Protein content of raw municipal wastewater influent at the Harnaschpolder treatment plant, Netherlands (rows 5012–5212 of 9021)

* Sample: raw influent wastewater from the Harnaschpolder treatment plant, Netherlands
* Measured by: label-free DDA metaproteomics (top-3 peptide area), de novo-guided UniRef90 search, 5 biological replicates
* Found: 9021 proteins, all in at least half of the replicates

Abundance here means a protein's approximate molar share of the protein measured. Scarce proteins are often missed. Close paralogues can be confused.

* A0A373CNG4 Cell wall-binding protein: 17 ppm
* UniRef90_UPI0026342786 isocitrate lyase: 17 ppm
* PGAM1 Phosphoglycerate mutase 1 from Gallus gallus: 17 ppm
* BJI46_13365 30S ribosomal protein S1 from Acinetobacter qingfengensis: 17 ppm
* A0A3P1SL27 MotA/TolQ/ExbB proton channel family protein: 17 ppm
* R7JTP8 Extracellular solute-binding protein: 17 ppm
* LOC105049984 Cocosin 1-like from Elaeis guineensis: 17 ppm
* H9771_03595 NAD(P)-binding domain-containing protein from Candidatus Faecalibacterium faecipullorum: 17 ppm
* frdA succinate dehydrogenase from Arcobacter acticola: 17 ppm
* pgi Glucose-6-phosphate isomerase from Streptococcus suis: 17 ppm
* A0A2V2EYI2 ABC transporter substrate-binding protein: 17 ppm
* C3L50_07930 Cell envelope biogenesis protein OmpA from Flavobacterium alvei: 17 ppm
* rplA Large ribosomal subunit protein uL1 from Oceanisphaera avium: 17 ppm
* rpsE Small ribosomal subunit protein uS5 from Gelidibacter algens: 17 ppm
* UniRef90_UPI0025D65D37 TonB-dependent receptor: 17 ppm
* HMPREF1168_01677 Solute-binding protein family 5 domain-containing protein from Aeromonas veronii: 17 ppm
* CJ673_08940 TerB family tellurite resistance protein from Aliarcobacter cryaerophilus: 17 ppm
* pta Phosphate acetyltransferase from Mediterraneibacter catenae: 17 ppm
* UniRef90_UPI001E3A13B7 PL29 family lyase N-terminal domain-containing protein: 17 ppm
* UniRef90_UPI0021654249 hypothetical protein: 17 ppm
* C801_00117 Cell surface protein from Bacteroides uniformis: 17 ppm
* SAMN05421643_1641 nitric oxide dioxygenase from Acinetobacter kyonggiensis: 17 ppm
* CK820_G0039036 KRT13 isoform 3 from Pan troglodytes: 17 ppm
* A0A1H3VG98 Glyceraldehyde-3-phosphate dehydrogenase: 17 ppm
* A0A941V4X5 Chaperonin GroEL: 17 ppm
* rplB Large ribosomal subunit protein uL2 from Klebsiella pneumoniae: 17 ppm
* rplB Large ribosomal subunit protein uL2 from Intestinirhabdus alba: 17 ppm
* rplB Large ribosomal subunit protein uL2 from Salmonella derby: 17 ppm
* rplB_2 50S ribosomal protein L2 from Salmonella enterica: 17 ppm
* DW192_03045 Uncharacterized protein from Segatella copri: 17 ppm
* A0A9E0GSJ5 Ferritin: 17 ppm
* tpiA Triosephosphate isomerase from Prevotella pallens: 16 ppm
* A0AA96ZE02 Phosphate-binding protein: 16 ppm
* A0A352RL30 BMP family ABC transporter substrate-binding protein: 16 ppm
* A0A241VBT7 OmpA-like domain-containing protein: 16 ppm
* A0A1G9GMR5 Ribosome-binding ATPase YchF: 16 ppm
* hisD Histidinol dehydrogenase from Aliarcobacter butzleri: 16 ppm
* rpsC Small ribosomal subunit protein uS3 from Bifidobacterium longum: 16 ppm
* rpsC Small ribosomal subunit protein uS3 from Gardnerella vaginalis: 16 ppm
* COCNU_09G010140 Glutelin type-A 1 from Cocos nucifera: 16 ppm
* metK S-adenosylmethionine synthase from Pisciglobus halotolerans: 16 ppm
* UniRef90_UPI0006B62892 SusC/RagA family TonB-linked outer membrane protein: 16 ppm
* napA Periplasmic nitrate reductase from Paraburkholderia xenovorans: 16 ppm
* A0A848ZIN0 Glutamine synthetase: 16 ppm
* A0A1C5N522 Multiple sugar-binding periplasmic protein sbpA: 16 ppm
* A0A1G9KP94 Large ribosomal subunit protein uL2: 16 ppm
* A0A7Y1BGF3 Large ribosomal subunit protein bL28: 16 ppm
* A0A4Q0ZWR9 malate dehydrogenase (quinone): 16 ppm
* SAMN05216375_10813 Phosphotransferase system eiib cysteine phosphorylation site from Trichococcus ilyis: 16 ppm
* A0A4Q1A0G3 Band 7 domain-containing protein: 16 ppm
* ilvC Ketol-acid reductoisomerase (NADP(+)) from Clostridium botulinum: 16 ppm
* UniRef90_UPI000ABA20DE TonB-dependent receptor: 16 ppm
* glcB Malate synthase G from Psychrobacter arcticus: 16 ppm
* purH Bifunctional purine biosynthesis protein PurH from Moraxella pluranimalium: 16 ppm
* rne Ribonuclease E from Pulveribacter suum: 16 ppm
* tuf Elongation factor Tu from Sneathia vaginalis: 16 ppm
* eda 2-dehydro-3-deoxy-phosphogluconate aldolase from Faecalibacterium duncaniae: 16 ppm
* A0A354D4Z6 Glycerol kinase: 16 ppm
* UniRef90_UPI0018E03F7C 2-methylcitrate synthase: 16 ppm
* A0A1C6CZ50 Hydroxylamine reductase: 16 ppm
* UniRef90_UPI00273CE4DA outer membrane protein transport protein: 16 ppm
* A0A5C8BW04 DNA-directed RNA polymerase subunit: 16 ppm
* A0A4S2AFW4 Small ribosomal subunit protein uS5: 16 ppm
* A0A7X9EZQ1 RidA family protein: 16 ppm
* UniRef90_UPI002A7522E4 substrate-binding domain-containing protein: 16 ppm
* CP965_05215 Nitrite reductase from Halarcobacter mediterraneus: 16 ppm
* lpdA Dihydrolipoyl dehydrogenase from Trichococcus shcherbakoviae: 16 ppm
* UniRef90_UPI0025D89236 MetQ/NlpA family ABC transporter substrate-binding protein: 16 ppm
* AACT_0535 Amino acid ABC transporter periplasmic amino acid-binding protein from Arcobacter acticola: 16 ppm
* A0A366MK12 Flagellar hook protein FlgE: 16 ppm
* AK1 Adenylate kinase isoenzyme 1 from Gallus gallus: 16 ppm
* CA834_03540 Transcriptional regulator from Winogradskyella aurantia: 16 ppm
* UniRef90_UPI002D8053A1 type I glyceraldehyde-3-phosphate dehydrogenase: 16 ppm
* CK820_G0014442 PRSS3 isoform 2 from Pan troglodytes: 16 ppm
* A0A1G5VGS4 Small ribosomal subunit protein uS3: 16 ppm
* rplA Large ribosomal subunit protein uL1 from Xylanibacter ruminicola: 16 ppm
* A0A1Z5SEE6 Glyceraldehyde-3-phosphate dehydrogenase: 16 ppm
* mdh Malate dehydrogenase from Ramlibacter ginsenosidimutans: 16 ppm
* DFR44_102134 nitrate reductase (quinone) from Hydromonas duriensis: 16 ppm
* RP29_06850 Porin from Acidovorax temperans: 16 ppm
* G2W53_022537 Glyceraldehyde-3-phosphate dehydrogenase from Senna tora: 16 ppm
* A0A1H0UXC4 Outer membrane protein (Porin): 16 ppm
* atpB ATP synthase subunit beta, chloroplastic from Triticum aestivum: 16 ppm
* rplE Large ribosomal subunit protein uL5 from Flavobacterium psychrophilum: 16 ppm
* rplA Large ribosomal subunit protein uL1 from Merdimmobilis hominis: 16 ppm
* UniRef90_UPI00156E1753 hypothetical protein: 16 ppm
* carA_1 Carbamoyl phosphate synthase small chain from Acinetobacter bereziniae: 16 ppm
* UniRef90_UPI0025CC994C hypothetical protein: 16 ppm
* H0Q2D4 Cytochrome cd1 nitrite reductase: 16 ppm
* rpsM Small ribosomal subunit protein uS13 from Arcobacter caeni: 16 ppm
* ACIAD3347 LemA family protein from Acinetobacter baylyi: 16 ppm
* SAMN05421749_10444 LemA protein from Acinetobacter marinus: 16 ppm
* N9KI30 LemA family protein: 16 ppm
* A0AA97F2G5 LemA family protein: 16 ppm
* BJI46_04815 LemA family protein from Acinetobacter qingfengensis: 16 ppm
* UniRef90_UPI001F4FC13D LemA family protein: 16 ppm
* FSC09_01290 LemA family protein from Acinetobacter indicus: 16 ppm
* UniRef90_UPI002D1E6AA8 LemA family protein: 16 ppm
* CAP51_11590 LemA family protein from Acinetobacter populi: 16 ppm
* ABSDF0307 LemA family protein from Acinetobacter baumannii: 16 ppm
* A0A0E2GNT9 LemA family protein: 16 ppm
* UniRef90_UPI0013D00307 LemA family protein: 16 ppm
* A9J31_02290 LemA family protein from Acinetobacter gandensis: 16 ppm
* I593_03721 LemA protein from Acinetobacter tandoii: 16 ppm
* CDG60_16710 LemA family protein from Acinetobacter chinensis: 16 ppm
* A0A3A8FNT3 LemA family protein: 16 ppm
* IAC43_08400 Fucose isomerase from Candidatus Faecivivens stercoripullorum: 16 ppm
* SUBVAR_07360 ABC transporter solute-binding protein from Subdoligranulum variabile: 16 ppm
* UniRef90_UPI001CFA1369 thioredoxin TrxA: 16 ppm
* UniRef90_UPI002409E1CD elongation factor Tu: 16 ppm
* glgA Glycogen synthase from Trichococcus ilyis: 16 ppm
* UniRef90_UPI001FAFAB86 molecular chaperone DnaK: 16 ppm
* fusA Elongation factor G from Paenibacillus psychroresistens: 16 ppm
* trxB2 Thioredoxin reductase from Serpentinimonas raichei: 16 ppm
* UniRef90_UPI00164D7A5E 6-phospho-alpha-glucosidase: 16 ppm
* GLUB4 Glutelin type-B 4 from Oryza sativa: 16 ppm
* A0A143YY32 Glutamate--tRNA ligase: 16 ppm
* A0A7Y0DJB9 OmpA family protein: 16 ppm
* ilvE Branched-chain-amino-acid aminotransferase from Aliarcobacter thereius: 16 ppm
* A0A2U1CAJ8 Nitrous-oxide reductase: 16 ppm
* glyS Glycine--tRNA ligase beta subunit from Acinetobacter gandensis: 16 ppm
* UniRef90_UPI002FC6368A glycine--tRNA ligase subunit beta: 16 ppm
* EQG68_03775 Glutamate dehydrogenase from Flavobacterium piscinae: 16 ppm
* CJ670_02610 OmpA-like domain-containing protein from Aliarcobacter cryaerophilus: 16 ppm
* CDG60_02290 OmpW family protein from Acinetobacter chinensis: 16 ppm
* UniRef90_UPI002F4090DF ATP-dependent Clp protease ATP-binding subunit ClpX: 16 ppm
* R6ANI1 ATP-dependent Clp protease ATP-binding subunit ClpX: 16 ppm
* A0A2E8T6J3 ATP-dependent Clp protease ATP-binding subunit ClpX: 16 ppm
* UniRef90_UPI0024317675 acetyl-CoA hydrolase/transferase C-terminal domain-containing protein: 16 ppm
* A0A928RL66 Glyceraldehyde-3-phosphate dehydrogenase: 16 ppm
* UniRef90_UPI00266C1295 hydroxylamine reductase: 16 ppm
* rplO Large ribosomal subunit protein uL15 from Arcobacter acticola: 16 ppm
* A0A1C5U8D4 Stage 0 sporulation protein KA: 16 ppm
* A0A0T2YZI3 3-hydroxyacyl-CoA dehydrogenase: 16 ppm
* UniRef90_UPI0010326A55 acyl-CoA dehydrogenase: 16 ppm
* atpA ATP synthase subunit alpha from Stutzerimonas stutzeri: 16 ppm
* A0A966K343 phosphopyruvate hydratase: 16 ppm
* UniRef90_UPI00063F6DD9 cold-shock protein: 16 ppm
* ahpC Alkyl hydroperoxide reductase C from Zoogloea dura: 16 ppm
* Cphy_3816 Rubrerythrin from Lachnoclostridium phytofermentans: 16 ppm
* A0A4P8S3E2 Ketol-acid reductoisomerase (NADP(+)): 16 ppm
* UniRef90_UPI0024ABB653 ADP-forming succinate--CoA ligase subunit beta: 15 ppm
* acnB Aconitate hydratase B from Vibrio palustris: 15 ppm
* A0A2G6R4U9 Cold-shock protein: 15 ppm
* P93692 Serpin-Z2B from Triticum aestivum: 15 ppm
* A0A3D1HWY8 Pyruvate phosphate dikinase: 15 ppm
* D3IDG9 Large ribosomal subunit protein uL11: 15 ppm
* UniRef100_UPI002432A296 aspartate-semialdehyde dehydrogenase: 15 ppm
* UniRef100_UPI00266EE310 aspartate-semialdehyde dehydrogenase: 15 ppm
* UniRef100_UPI0023EFB70D aspartate-semialdehyde dehydrogenase: 15 ppm
* UniRef100_UPI0020304175 aspartate-semialdehyde dehydrogenase: 15 ppm
* UniRef90_UPI001FB01BD7 aspartate-semialdehyde dehydrogenase: 15 ppm
* R5Q268 Aspartate-semialdehyde dehydrogenase: 15 ppm
* asd Aspartate-semialdehyde dehydrogenase from Candidatus Caccoplasma merdipullorum: 15 ppm
* asd Aspartate-semialdehyde dehydrogenase from Phocaeicola coprocola: 15 ppm
* asd Aspartate-semialdehyde dehydrogenase from Pseudoprevotella muciniphila: 15 ppm
* UniRef100_UPI0022DEB065 aspartate-semialdehyde dehydrogenase: 15 ppm
* A0A255SQF2 Aspartate-semialdehyde dehydrogenase: 15 ppm
* A0A416GIB5 Aspartate-semialdehyde dehydrogenase: 15 ppm
* asd Aspartate-semialdehyde dehydrogenase from Paraprevotella xylaniphila: 15 ppm
* R5M2W0 Aspartate-semialdehyde dehydrogenase: 15 ppm
* UniRef100_UPI0022E39897 aspartate-semialdehyde dehydrogenase: 15 ppm
* UniRef90_UPI00029AEFBD elongation factor Tu: 15 ppm
* A0A353A234 Chaperonin GroEL: 15 ppm
* groEL Chaperonin GroEL from Allostreptomyces psammosilenae: 15 ppm
* UniRef90_UPI0009592F0A Clp protease N-terminal domain-containing protein: 15 ppm
* FE240_05020 Carbohydrate porin from Aeromonas simiae: 15 ppm
* UniRef90_UPI001DE6C320 flagellin: 15 ppm
* RJG54_08170 Cation acetate symporter from Arcobacter sp. AZ-2023: 15 ppm
* A0A4Q1AK48 Cation acetate symporter: 15 ppm
* RMP68_09290 Cation acetate symporter from Arcobacter cryaerophilus: 15 ppm
* A0A4Q1A7K7 Cation acetate symporter: 15 ppm
* UniRef100_UPI00125ECC62 cation acetate symporter: 15 ppm
* UniRef100_UPI001260980C cation acetate symporter: 15 ppm
* actP_3 Cation/acetate symporter ActP from Aliarcobacter thereius: 15 ppm
* RJG51_04095 Cation acetate symporter from Arcobacter sp. AZ-2023: 15 ppm
* RMQ68_03215 Cation acetate symporter from Arcobacter sp. AZ-2023: 15 ppm
* A0A2G6R777 Cation acetate symporter: 15 ppm
* A0A2G6R6E8 Cation acetate symporter: 15 ppm
* actP Cation acetate symporter from Malaciobacter molluscorum: 15 ppm
* A0A4V1LY39 Cation acetate symporter: 15 ppm
* actP2 Acetate permease from Aliarcobacter cryaerophilus: 15 ppm
* Abu_0499 Sodium:solute symporter family protein from Aliarcobacter butzleri: 15 ppm
* A0A4Q0ZJB1 Cation acetate symporter: 15 ppm
* A0A366MQ07 Cation acetate symporter: 15 ppm
* A0A4Q0ZVW7 Cation acetate symporter: 15 ppm
* qmcA FtsH protease regulator HflK from Faecalibacterium prausnitzii: 15 ppm
* KIW84_050650 Cupin type-1 domain-containing protein from Pisum sativum: 15 ppm
* Tci_000553 Lon protease homolog from Tanacetum cinerariifolium: 15 ppm
* fda Fructose-1 6-bisphosphate aldolase from Faucicola osloensis: 15 ppm
* A0A669PAN1 Serpin domain-containing protein from Phasianus colchicus: 15 ppm
* UniRef100_UPI0021661C6F porin family protein: 15 ppm
* GAS29_10790 PorT family protein from Phocaeicola vulgatus: 15 ppm
* UniRef100_UPI001D063D98 porin family protein: 15 ppm
* BvMPK_0357 Outer membrane protein beta-barrel domain-containing protein from Phocaeicola vulgatus: 15 ppm
* UniRef100_UPI0022E61FB6 porin family protein: 15 ppm
* BHV80_07585 Outer membrane protein beta-barrel domain protein from Phocaeicola vulgatus: 15 ppm
* UniRef90_UPI0022E61FB6 porin family protein: 15 ppm
* UniRef90_UPI001F2B5447 outer membrane beta-barrel protein: 15 ppm
* UniRef100_UPI001F2B5447 outer membrane beta-barrel protein: 15 ppm
* UniRef100_UPI002165720C PorT family protein: 15 ppm